# Fosl2 Fos-related antigen 2, Rattus norvegicus

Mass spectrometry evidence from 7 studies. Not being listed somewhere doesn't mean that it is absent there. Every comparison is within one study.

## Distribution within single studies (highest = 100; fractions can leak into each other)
* microvascular fragment spheroids 100, angiotumoroids 68, tumor cell spheroids 28

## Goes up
* angiotumoroid (tumor cells plus microvascular fragments) vs tumor cell spheroid [angiotumoroids of primary rat breast tumor cells co-cultured with adipose-derived microvascular fragments in low-attachment culture vs spheroids of primary rat breast tumor cells grown in low-attachment culture]: 2.5-fold (n=4)
* bile acid diet (1% w/w, 10 days) vs control diet [colonic epithelial cells isolated from male Wistar Munich rats]: 1.4-fold (n=5)
* 3 h after oleic acid vs before treatment [lung tissue of rats]: 5.1-fold (n=3)
* 6 h after oleic acid vs before treatment [lung tissue of rats]: 5.8-fold (n=3)
* iE-DAP (24 h) vs untreated [rat alveolar macrophage NR8383 cells]: 1.7-fold (n=4)

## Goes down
* 3 days of differentiation vs undifferentiated myoblasts [membrane-enriched fraction of rat L6 myoblast cell line differentiated into myotubes]: 1.6-fold (n=3)
* 7-day myotubes vs undifferentiated myoblasts [membrane-enriched fraction of rat L6 myoblast cell line differentiated into myotubes]: 1.6-fold (n=3)

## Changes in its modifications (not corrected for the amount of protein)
* S320 phosphorylation (P51145): myocardial hypertrophy and fibrosis model vs control [rat cardiac cells in an in vitro model of myocardial hypertrophy and fibrosis]: 2.6-fold lower (n=3)
* S320 phosphorylation (P51145): aripiprazole vs untreated [differentiated rat L6 myotubes]: 1.8-fold higher (n=4)
* S320 phosphorylation (P51145): thapsigargin vs untreated [differentiated rat L6 myotubes]: 1.7-fold higher (n=4)